**VTA1 (Vacuolar protein sorting-associated protein VTA1 homolog) in Bos taurus**

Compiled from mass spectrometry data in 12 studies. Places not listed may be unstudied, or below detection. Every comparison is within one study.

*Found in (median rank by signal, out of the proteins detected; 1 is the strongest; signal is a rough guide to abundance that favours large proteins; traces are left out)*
- granulosa cells; no. 750 of 4100 (1 study)
- submandibular gland; no. 1100 of 3100 (1 study)
- oocytes; no. 580 of 840 (1 study)
- sperm; no. 1200 of 2500 (1 study)
- arcuate nucleus; no. 1600 of 4300 (1 study)
- testis; no. 1600 of 4400 (1 study)
- embryo; no. 1100 of 1700 (1 study)
- rumen epithelium; no. 1600 of 3000 (1 study)
- anterior pituitary; no. 2100 of 3800 (1 study)
- kidney; no. 3000 of 5200 (1 study)
- myoblasts; no. 3000 of 4800 (1 study)

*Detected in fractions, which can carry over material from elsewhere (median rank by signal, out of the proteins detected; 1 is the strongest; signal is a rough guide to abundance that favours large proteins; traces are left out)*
- BL20 cells, extracellular vesicles (Bos taurus with Theileria annulata); no. 140 of 810 (1 study)